## OsJ_05362 – TOG domain-containing protein, Oryza sativa

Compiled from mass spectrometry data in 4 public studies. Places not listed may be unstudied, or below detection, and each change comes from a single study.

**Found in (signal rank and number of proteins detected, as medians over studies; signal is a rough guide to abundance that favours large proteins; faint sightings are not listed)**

• cultured cells [rank 200 of 1900 (1 study)]
• leaf [rank 2000 of 7700 (2 studies, 1400 to 2500)]
• seed [rank 2100 of 6000 (1 study)]

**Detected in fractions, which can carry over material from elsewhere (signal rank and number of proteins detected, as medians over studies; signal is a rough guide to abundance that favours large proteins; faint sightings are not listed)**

• leaf, plasma membrane [rank 190 of 2000 (1 study)]